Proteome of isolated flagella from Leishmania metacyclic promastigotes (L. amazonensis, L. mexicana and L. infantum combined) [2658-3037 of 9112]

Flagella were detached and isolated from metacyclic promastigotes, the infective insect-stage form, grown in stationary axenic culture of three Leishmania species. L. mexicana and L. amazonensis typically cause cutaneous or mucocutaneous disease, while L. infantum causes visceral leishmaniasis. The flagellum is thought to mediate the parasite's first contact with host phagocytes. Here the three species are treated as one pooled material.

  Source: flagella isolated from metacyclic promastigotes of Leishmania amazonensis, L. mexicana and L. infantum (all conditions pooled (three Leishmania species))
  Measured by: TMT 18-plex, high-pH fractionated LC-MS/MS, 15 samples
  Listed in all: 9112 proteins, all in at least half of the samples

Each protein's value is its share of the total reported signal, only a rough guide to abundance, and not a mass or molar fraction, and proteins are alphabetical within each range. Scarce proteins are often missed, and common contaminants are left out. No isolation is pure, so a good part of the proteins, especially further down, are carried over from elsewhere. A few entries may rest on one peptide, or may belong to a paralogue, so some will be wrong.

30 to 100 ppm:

| symbol | protein |
| --- | --- |
| 122 |  |
| A0A142C7A6 | Histone H2A |
| ABCA10 | Putative ATP-binding cassette protein subfamily A,member 10 |
| ANT | ADP/ATP translocase |
| CGC20_0090 | Ribosomal protein L15 |
| CGC20_11080 | EF-hand domain-containing protein |
| CGC20_11165 | Uncharacterized protein |
| CGC20_12035 | WASH complex subunit 7 family protein |
| CGC20_12660 | Heat_shock_protein_70_putative/GeneDB:LmjF.28.282 0 |
| CGC20_13970 | Histone H2B |
| CGC20_17475 | Acetyltransferase (GNAT) family protein |
| CGC20_17540 | Kinesin-like protein |
| CGC20_18270 | Galactose oxidase, central domain family protein |
| CGC20_18475 | Endoribonuclease L-PSP (Pb5), putative |
| CGC20_22310 | Axonemal dynein light chain family protein |
| CGC20_25120 | Fungal lipase-like domain-containing protein |
| CGC20_2605 | Insulinase (Peptidase M16) family protein |
| CGC20_26110 | Pumillio_protein_8_putative/GeneDB:LmjF.25.2360 |
| CGC20_26280 | Hypothetical_protein_conserved |
| CGC20_29485 | ADP-ribosylation factor family protein |
| CGC20_30050 | Replication Factor A 28 kDa subunit, putative |
| CGC20_33220 | methylmalonyl-CoA mutase |
| CGC20_34920 | Ras family protein |
| CGC20_38250 | Serine hydroxymethyltransferase |
| CGC20_39310 | Rab7_GTP_binding_protein_putative/GeneDB:LmjF.18. 0890 |
| CGC20_4890 | Regulator of chromosome condensation (RCC1) repeat family protein |
| CGC20_7630 | Alkylglycerone-phosphate synthase |
| CGC20_8600 | Protein kinase domain family protein |
| CGC21_0800 | ATPase associated with various cellular activities (AAA) family protein |
| CGC21_0830 | Alpha/beta hydrolase family protein |
| CGC21_11635 | ubiquitinyl hydrolase 1 |
| CGC21_12520 | ER membrane protein complex subunit 3 |
| CGC21_14295 | glycine--tRNA ligase |
| CGC21_14725 | Cytochrome b5-like Heme/Steroid binding domain family protein |
| CGC21_15695 | ANTH domain family protein |
| CGC21_17440 | 5'-AMP-activated protein kinase beta subunit, interation domain family protein |
| CGC21_17755 | CC2D2A N-terminal C2 domain family protein |
| CGC21_18880 | Papain cysteine protease family protein |
| CGC21_1910 | Eukaryotic translation initiation factor 4 gamma type 1, putative |
| CGC21_19390 | 40S ribosomal protein S13, putative |
| CGC21_20480 | Uncharacterized protein |
| CGC21_22195 | Haloacid dehalogenase-like hydrolase family protein |
| CGC21_24470 | Kinesin motor domain family protein |
| CGC21_25895 | EF-hand domain pair family protein |
| CGC21_26585 | Amastin surface glycofamily protein |
| CGC21_27030 | Transmembrane 9 superfamily member |
| CGC21_27630 | TPR repeat family protein |
| CGC21_30690 | Diacylglycerol acyltransferase family protein |
| CGC21_32060 | Conserved oligomeric Golgi complex subunit 7 |
| CGC21_33600 | EF-hand domain pair family protein |
| CGC21_36040 | Ubiquitin-like domain-containing protein |
| CGC21_36245 | Kinesin motor domain family protein |
| CGC21_37735 | DNA-dependent ATPase, putative |
| CGC21_9100 | BRO1-like domain family protein |
| CGC21_9515 | cyclin-dependent kinase |
| CKII | Casein kinase II alpha subunit |
| CUR178_02030 | Isocitrate dehydrogenase |
| CUR178_05237 | Serine/threonine-protein phosphatase |
| cys1 | Cysteine proteinase |
| dpms | Dolichol-phosphate mannosyltransferase subunit 1 |
| GH5_08496 | Poly(A) export protein |
| hsp20 | Putative small heat shock protein |
| JIQ42_02882 | TerD domain-containing protein |
| KATNAL2 | Katanin p60 ATPase-containing subunit A-like 2 |
| LDBPK_220780 | Kinesin, putative |
| LDBPK_260570 | Uncharacterized protein |
| LDBPK_312230 | ARM-like helical domain-containing protein |
| LDBPK_340010 | Short chain dehydrogenase/Enoyl-(Acyl carrier protein) reductase, putative |
| LdCL_030014700 | Uncharacterized protein |
| LdCL_100019300 | RING-type E3 ubiquitin transferase |
| LdCL_130007400 | DUF4200 domain-containing protein |
| LdCL_180013600 | Uncharacterized protein |
| LdCL_210022500 | 2-oxoisovalerate dehydrogenase subunit alpha |
| LdCL_250021900 | Protein kinase, putative |
| LdCL_280017000 | Electron transfer flavoprotein subunit alpha |
| LdCL_310031400 | Uncharacterized protein |
| LdCL_360020400 | Translation elongation factor 1-beta, putative |
| LDHU3_16.1190 | Hypothetical_protein_conserved |
| LDHU3_17.0220 | Elongation_factor_1-alpha/GeneDB:LmjF.17.0080/Gen eDB:LmjF.17.0081/GeneDB:LmjF.17.0082/GeneDB:LmjF.17.0083/Ge neDB:LmjF.17.0084/GeneDB:LmjF.17.0085/GeneDB:LmjF.17.0086 |
| LDHU3_29.1790 | Hypothetical_protein_conserved |
| LgM4147LRVhigh.32.01880.00610 | Putative outer dynein arm docking complex protein |
| LINF_050008700 | Hypothetical_protein_-_conserved |
| LINF_050013700 | Zinc-finger_of_a_C2HC-type_-_putative |
| LINF_050014400 | Paraflagellar_rod_protein_-_putative |
| LINF_070017000 | Cation-transporting_ATPase_-_putative |
| LINF_080007900 | Superoxide dismutase |
| LINF_090005100 | Hypothetical_protein_-__conserved |
| LINF_090019100 | Hypothetical_protein_-__conserved |
| LINF_120007900 | ornithine decarboxylase |
| LINF_120014000 | Surface_antigen_protein_2_-_putative |
| LINF_120016200 | Hypothetical_protein_-_conserved |
| LINF_150014300 | Hypothetical_protein_-_conserved |
| LINF_150022700 | phosphomevalonate kinase |
| LINF_190020400 | Regulator of microtubule dynamics protein 1 |
| LINF_210024400 | Hypothetical_protein_-_conserved |
| LINF_220017400 | Adaptor_complex_AP-1_medium_subunit_-_putative |
| LINF_220021200 | ATP-dependent_DEAD/H_RNA_helicase_-_putative |
| LINF_240005600 | Zinc_finger_-_C3HC4_type_(RING_finger )/Ring_finger_domain_containing_protein_-_putative |
| LINF_250011100 | Hypothetical_protein_-_conserved |
| LINF_250019600 | Protein_transport_protein_Sec24C_-_putative |
| LINF_260014300 | DnaJ_domain/Domain_of_uncharacterized_function_(D UF3395)_-_putative |
| LINF_260018100 | Hypothetical_protein_-_conserved |
| LINF_260029100 | SLY1_protein_-_putative |
| LINF_280028300 | Methyltransferase_domain_containing_protein_-_putative |
| LINF_320014700 | Protein phosphatase methylesterase 1 |
| LINF_320026400 | Ras-related_protein_RAB2B_-_putative |
| LINF_320031000 | NOL1/NOP2/sun_family_-_putative |
| LINF_320043300 | Hypothetical_protein_-_conserved |
| LINF_340038500 | Hypothetical_protein_-_conserved |
| LINF_350024700 | UBX_domain_containing_protein_-_putative |
| LINF_350052100 | Chaperone_protein_DNAj_-_putative |
| LINF_360009900 | Vacuolar_protein_sorting-associated_protein_45_-_putative |
| LINF_360021800 | Leucine_rich_repeat/Leucine_Rich_Repeat_-_putative |
| LINF_360031300 | Methyltransferase |
| LINJ.12.0340 | Uncharacterized protein |
| LINJ_03_0130 | Uncharacterized protein |
| LINJ_04_0440 | Adenylosuccinate lyase |
| LINJ_06_0140 | Proteasome subunit beta |
| LINJ_09_0790 | E3 ubiquitin-protein ligase |
| LINJ_10_0330 | Protein transport protein SEC23 |
| LINJ_13_0410 | HMG box domain-containing protein |
| LINJ_15_0580 | Uncharacterized protein |
| LINJ_18_0280 | Uncharacterized protein |
| LINJ_18_1670 | Uncharacterized protein |
| LINJ_22_0009 | Putative heat shock protein DNAJ |
| LINJ_22_0520 | RESC1/2 CYTH-like domain-containing protein |
| LINJ_23_1890 | Uncharacterized protein |
| LINJ_24_0500 | U2A'/phosphoprotein 32 family A C-terminal domain-containing protein |
| LINJ_24_1300 | Amastin-like surface protein-like protein |
| LINJ_27_0620 | Putative small GTP-binding protein Rab1 |
| LINJ_27_1850 | Uncharacterized protein |
| LINJ_29_2680 | non-specific serine/threonine protein kinase |
| LINJ_33_0940 | Dnaj chaperone-like protein |
| LINJ_35_4340 | Uncharacterized protein |
| LINJ_36_0770 | Uncharacterized protein |
| LMJF_09_0900 | Putative ef-hand protein 5 |
| LMJF_10_0219 | Membrane-associated protein |
| LMJF_11_0180 | PUA domain-containing protein |
| LMJF_11_0590 | methylcrotonoyl-CoA carboxylase |
| LMJF_12_1320 | CNH domain-containing protein |
| LMJF_13_1100 | leucine--tRNA ligase |
| LMJF_23_1310 | Putative dynein heavy chain |
| LMJF_25_1610 | JAB1/MPN/MOV34 metalloenzyme domain-containing protein |
| LMJF_29_1030 | Meiosis-specific nuclear structural protein 1 |
| LMJF_30_0580 | AMP-dependent synthetase/ligase domain-containing protein |
| LMJF_31_2880 | Putative aldehyde reductase |
| LMJF_32_0360 | Uncharacterized protein |
| LMJF_34_3520 | Peroxisomal ATPase PEX1 |
| LMJF_36_1140 | Putative short chain 3-hydroxyacyl-CoA dehydrogenase |
| LMJF_36_2660 | Dihydrolipoamide acetyltransferase component of pyruvate dehydrogenase complex |
| LMXM_02_0530 | Uncharacterized protein |
| LMXM_02_0670 | Putative mitochondrial carrier protein |
| LMXM_02_0690 | Uncharacterized protein |
| LMXM_03_0080 | Glycerol-3-phosphate acyl transferase |
| LMXM_03_0750 | TatD related DNase |
| LMXM_04_0890 | Uncharacterized protein |
| LMXM_04_1200 | Leucine-rich repeat protein (LRRP) |
| LMXM_05_0200 | G domain-containing protein |
| LMXM_05_0750 | tRNA 4-demethylwyosine synthase (AdoMet-dependent) |
| LMXM_06_0410 | Putative 60S ribosomal protein L19 |
| LMXM_06_0700 | C2 domain-containing protein |
| LMXM_06_0880 | Medium-chain specific acyl-CoA dehydrogenase, mitochondrial |
| LMXM_07_0160 | non-specific serine/threonine protein kinase |
| LMXM_07_0460 | Acyl-CoA dehydrogenase, mitochondrial,putative |
| LMXM_07_0700 | Topoisomerase-related function protein-like protein |
| LMXM_07_0940 | Proteasome activator complex subunit 4 C-terminal domain-containing protein |
| LMXM_08_0230 | ABC1 atypical kinase-like domain-containing protein |
| LMXM_08_0250 | Uncharacterized protein |
| LMXM_08_0380 | Uncharacterized protein |
| LMXM_08_0420 | Uncharacterized protein |
| LMXM_08_0450 | Signal peptidase complex catalytic subunit SEC11 |
| LMXM_08_0470 | Putative small ubiquitin protein |
| LMXM_08_0860 | Uncharacterized protein |
| LMXM_08_29_0340 | UBX domain-containing protein |
| LMXM_08_29_0850 | High mobility group protein homolog tdp-1,putative |
| LMXM_08_29_1300 | Uncharacterized protein |
| LMXM_08_29_1870 | C2H2-type domain-containing protein |
| LMXM_08_29_2300 | Ubiquitin carboxyl-terminal hydrolase |
| LMXM_08_29_2390 | Putative kinesin |
| LMXM_08_29_2430 | Uncharacterized protein |
| LMXM_08_29_2490 | Protein kinase domain-containing protein |
| LMXM_08_29_2870 | Uncharacterized protein |
| LMXM_09_0750 | Putative acyl-CoA binding protein |
| LMXM_09_1120 | Mitochondrial RNA binding protein 2 |
| LMXM_09_1300 | PPPDE domain-containing protein |
| LMXM_10_0740 | Uncharacterized protein |
| LMXM_10_1290 | Glycosyl hydrolase-like protein |
| LMXM_11_0040 | Putative ABC transporter |
| LMXM_11_0830 | MATH domain-containing protein |
| LMXM_11_1170 | Eukaryotic peptide chain release factor GTP-binding subunit |
| LMXM_12_0250 | cysteine--tRNA ligase |
| LMXM_12_0410 | DUF866 domain-containing protein |
| LMXM_12_0860 | Putative surface antigen |
| LMXM_13_0040 | Uncharacterized protein |
| LMXM_13_0640 | Importin N-terminal domain-containing protein |
| LMXM_13_0670 | Putative lectin |
| LMXM_13_1070 | SET domain-containing protein |
| LMXM_13_1130 | DUF155 domain-containing protein |
| LMXM_13_1160 | Putative calmodulin |
| LMXM_13_1700 | Leucine-rich repeat protein (LRRP) |
| LMXM_14_0150 | Putative 60S ribosomal protein |
| LMXM_14_0670 | Elongation of fatty acids protein |
| LMXM_14_0800 | Uncharacterized protein |
| LMXM_15_0040 | Lysine decarboxylase-like protein |
| LmxM_15_0440c_1 | WGS CADB00000000 data, contig 26 |
| LMXM_15_0580 | Signal peptidase complex subunit 3 |
| LMXM_15_0590 | HMG box domain-containing protein |
| LMXM_15_0820 | Rab geranylgeranyl transferase component A |
| LMXM_15_1280 | Uncharacterized protein |
| LMXM_15_1300 | Putative ubiquitin hydrolase (Cysteine peptidase, clan ca, family c19,putative) |
| LMXM_16_1130 | Tyrosyl or methionyl-tRNA synthetase-like protein |
| LMXM_16_1380 | ADP-ribosylation factor-like protein 6 |
| LMXM_16_1630 | Nop domain-containing protein |
| LMXM_17_0470 | Uncharacterized protein |
| LMXM_17_1280 | Uncharacterized protein |
| LMXM_18_0300 | NTF2 domain-containing protein |
| LMXM_18_0610 | Putative ATP-dependent zinc metallopeptidase |
| LMXM_18_0820 | TOG domain-containing protein |
| LMXM_19_0160 | Putative aminopeptidase |
| LMXM_19_0295 | RNA binding protein |
| LMXM_19_0310 | GDT1 family protein |
| LMXM_19_1590 | ATP-dependent zinc metallopeptidase |
| LMXM_20_0150 | DUF1736 domain-containing protein |
| LMXM_20_0560 | CTP synthase |
| LMXM_20_0650 | rRNA biogenesis protein-like protein |
| LMXM_20_1290 | Nucleosome assembly protein |
| LMXM_20_1700 | Uncharacterized protein |
| LMXM_21_0030 | BAR domain-containing protein |
| LMXM_21_0550 | Dihydrolipoamide acetyltransferaselike protein |
| LMXM_21_0660 | Cytosolic Fe-S cluster assembly factor NUBP1 homolog |
| LMXM_21_1020 | Putative dynein arm light chain |
| LMXM_21_1220 | Flagellar attachment zone protein 1 conserved domain-containing protein |
| LMXM_21_1640 | EF-hand domain-containing protein |
| LMXM_21_1750 | SET domain-containing protein |
| LMXM_22_0060 | Transcription factor-like protein |
| LMXM_22_0400 | Cyclic nucleotide-binding domain-containing protein |
| LMXM_22_0890 | Uncharacterized protein |
| LMXM_22_0930 | AAA+ ATPase domain-containing protein |
| LMXM_22_0950 | non-specific serine/threonine protein kinase |
| LMXM_22_0990 | Uncharacterized protein |
| LMXM_22_1190 | glutathione-specific gamma-glutamylcyclotransferase |
| LMXM_22_1640 | Uncharacterized protein |
| LMXM_23_0250 | ABC-thiol transporter |
| LMXM_23_0270 | pteridine reductase |
| LMXM_23_0340 | V-type proton ATPase subunit G |
| LMXM_23_0430 | Aldose 1-epimerase-like protein |
| LMXM_23_0880 | beta-fructofuranosidase |
| LMXM_23_1025 | Uncharacterized protein |
| LMXM_24_0770 | Putative malic enzyme |
| LMXM_24_1770 | Inhibitor of cysteine peptidase |
| LMXM_24_1970 | Uncharacterized protein |
| LMXM_24_1990 | Uncharacterized protein |
| LMXM_25_0130 | Putative elongation factor |
| LMXM_25_1090 | MGT2 magnesium transporter |
| LMXM_25_2040 | Uncharacterized protein |
| LMXM_25_2110 | KIF-binding protein |
| LMXM_26_0380 | Regulator of Vps4 activity in the MVB pathway protein |
| LMXM_26_0720 | Serine/threonine-protein phosphatase 4 regulatory subunit 3-like central domain-containing protein |
| LMXM_26_0910 | Opioid growth factor receptor (OGFr) conserved domain-containing protein |
| LMXM_26_1040 | Peptidase M28 domain-containing protein |
| LMXM_26_1100 | Uncharacterized protein |
| LMXM_26_1720 | Uncharacterized protein |
| LMXM_26_2590 | Paraquat-inducible protein A |
| LMXM_27_0160 | SET domain-containing protein |
| LMXM_27_0270 | NET domain-containing protein |
| LMXM_27_0550 | Putative replication factor C, subunit 4 |
| LMXM_27_1000 | Uncharacterized protein |
| LMXM_27_1020 | Uncharacterized protein |
| LMXM_27_1960 | Intraflagellar transport protein 43 |
| LMXM_28_0140 | Putative pantothenate kinase subunit |
| LMXM_28_0590 | Uncharacterized protein |
| LMXM_28_0900 | Uncharacterized protein |
| LMXM_28_1140 | Electron transfer flavoprotein subunit alpha |
| LMXM_28_2760 | Spindle pole body component |
| LMXM_28_3005 | Glucosamine 6-phosphate N-acetyltransferase |
| LMXM_29_0170 | Rubisco LSMT substrate-binding domain-containing protein |
| LMXM_29_0210 | rRNA adenine N(6)-methyltransferase |
| LMXM_29_0610 | cytochrome-b5 reductase |
| LMXM_29_0700 | Putative nuclear movement protein |
| LMXM_29_0750 | Putative 4-methyl-5(Beta-hydroxyethyl)-thiazole monophosphate synthesis protein |
| LMXM_29_1200 | Putative ubiquitin hydrolase |
| LMXM_29_1230 | RING-type domain-containing protein |
| LMXM_29_1400 | Uncharacterized protein |
| LMXM_29_1590 | Transmembrane protein |
| LMXM_29_1625 | ER membrane protein complex subunit 4 |
| LMXM_29_2560 | Uncharacterized protein |
| LMXM_29_2820 | Putative chaperonin HSP60/CNP60 |
| LMXM_29_2845 | Uncharacterized protein |
| LMXM_29_3570 | Putative zinc finger-domain protein |
| LMXM_30_0100 | N(6)-L-threonylcarbamoyladenine synthase |
| LMXM_30_0540 | Putative ATP-binding cassette protein subfamily D, member 2 |
| LMXM_30_0740 | Ubiquitin-like domain-containing protein |
| LMXM_30_1050 | Uncharacterized protein |
| LMXM_30_1110 | GOLD domain-containing protein |
| LMXM_30_1230 | Uncharacterized protein |
| LMXM_30_1320 | PPM-type phosphatase domain-containing protein |
| LMXM_30_1395 | Zinc finger LSD1-type domain-containing protein |
| LMXM_30_1400 | Uncharacterized protein |
| LMXM_30_1730 | Uncharacterized protein |
| LMXM_30_1840 | Protein kinase domain-containing protein |
| LMXM_30_1910 | Uncharacterized protein |
| LMXM_30_2810 | Smr domain-containing protein |
| LMXM_30_2870 | Uncharacterized protein |
| LMXM_30_2890 | RING-type domain-containing protein |
| LMXM_30_3040 | WGS CADB00000000 data, contig 81 |
| LMXM_30_3120 | Phosphatidylethanolaminen-methyltransferase-lik e protein |
| LMXM_31_0100 | FCP1 homology domain-containing protein |
| LMXM_31_0130 | SKP1 component dimerisation domain-containing protein |
| LMXM_31_0160 | Uncharacterized protein |
| LMXM_31_0720 | Pan3 pseudokinase domain-containing protein |
| LMXM_31_0810 | Putative serine/threonine protein kinase |
| LMXM_31_0985 | SB domain-containing protein |
| LMXM_31_1160 | Elongation of fatty acids protein |
| LMXM_31_1360 | Putative RNA guanylyltransferase |
| LMXM_31_1730 | Coatomer subunit epsilon |
| LMXM_31_2200 | Small nuclear ribonucleoprotein component-like protein |
| LMXM_32_0010 | HTH cro/C1-type domain-containing protein |
| LMXM_32_1140 | IPT/TIG domain-containing protein |
| LMXM_32_1280 | Thioredoxin domain-containing protein |
| LMXM_32_3080 | Uncharacterized protein |
| LMXM_33_0050 | Cleft lip and palate transmembrane protein 1 (CLPTM1) |
| LMXM_33_0440 | 40S ribosomal protein S25 |
| LMXM_33_1170 | RanBP2-type domain-containing protein |
| LMXM_33_1420 | Uncharacterized protein |
| LMXM_33_1470 | Uncharacterized protein |
| LMXM_33_2000 | Putative pyroglutamyl-peptidase I (PGP) (Cysteine peptidase, clan cf, family c15,putative) |
| LMXM_33_2240 | Glycosyl hydrolase |
| LMXM_33_2350 | Uncharacterized protein |
| LMXM_33_2520 | SEC7 domain-containing protein |
| LMXM_33_2670 | NADPH-cytochrome p450 reductase-like protein |
| LMXM_33_3380 | glucose-6-phosphate 1-epimerase |
| LMXM_33_4050 | GAF domain-containing protein |
| LMXM_34_0980 | Aldose 1-epimerase-like protein |
| LMXM_34_1030 | DUF985 domain-containing protein |
| LMXM_34_2260 | ATP-grasp domain-containing protein |
| LMXM_34_2380 | Serine/threonine-protein phosphatase 4 regulatory subunit 3-like central domain-containing protein |
| LMXM_34_2420 | Putative phosphoinositide-binding protein |
| LMXM_34_3010 | lactoylglutathione lyase |
| LMXM_34_3210 | EF-hand domain-containing protein |
| LMXM_34_3220 | Thioredoxin domain-containing protein |
| LMXM_34_3260 | Peroxin 19 |
| LMXM_34_3760 | Putative 60S ribosomal protein L27A/L29 |
| LMXM_34_3950 | Putative PRP8 protein homologue (U5 snrna-associated splicing factor) |
| LMXM_34_4820 | Uncharacterized protein |
| LMXM_36_0490 | C2HC/C3H-type domain-containing protein |
| LMXM_36_0820 | ADP-ribosylation factor-like protein |
| LMXM_36_1170 | Uncharacterized protein |
| LMXM_36_2020 | Chaperonin HSP60, mitochondrial |
| LMXM_36_2850 | SPRY domain-containing protein |
| LMXM_36_3170 | CobW/HypB/UreG nucleotide-binding domain-containing protein |
| LMXM_36_3420 | Vacuolar protein sorting-associated protein-like protein |
| LMXM_36_3580 | Non-canonical E2 ubiquitin-conjugating enzyme C-terminal domain-containing protein |
| LMXM_36_4060 | Regulator of chromosome condensation 1-like protein |
| LMXM_36_4270 | Uncharacterized protein |
| LMXM_36_4400 | ATP-dependent RNA helicase |
| LMXM_36_4930 | Methylthioribose-1-phosphate isomerase |
| LMXM_36_5060 | RNA-binding protein NOB1 |
| LMXM_36_5170 | Vacuolar protein sorting-associated protein 28 homolog |
| LMXM_36_5700 | CUE domain-containing protein |
| LMXM_36_6390 | Putative methylenetetrahydrofolate reductase |
| LMXM_36_6490 | Putative ubiquitin fusion degradation protein |
| LPMP_211220 | Dynein arm light chain, putative |
| LPMP_344670 | Histidine phosphatase |
| LSCM1_00332 | BSD domain-containing protein |
| LSCM1_02152 | Uncharacterized protein |
| LSCM1_05931 | Outer arm dynein-like protein |
| LSCM4_07967 | Hydin adenylate kinase-like domain-containing protein |
| LtaPh_1411201 | Kinesin K39, putative |
| LtaPh_2110000 | Proteophosphoglycan ppg4 |
| LtaPh_2625300 | Fibronectin type-III domain-containing protein |
| LtaPh_3611100 | Ch36-1190 protein |
| LtaPh_3650700 | Methylthioribose-1-phosphate isomerase |
| LtaPh_9911901 | Paraflagellar rod protein 1D, putative |
| NT2 | Inosine-guanosine transporter |
| P21978 | Surface membrane glycoprotein GP46/M-2 |
| P90632 | Elongation factor 1-alpha |
| PSA-31S | Soluble promastigote surface antigen PSA-31S |
| pyr6-5 | Orotidine 5'phosphate decarboxylase-Orotate phosphoribosyltransferase |
| Q9GQN7 | Cathepsin B cysteine protease |
| sqs | Squalene synthase |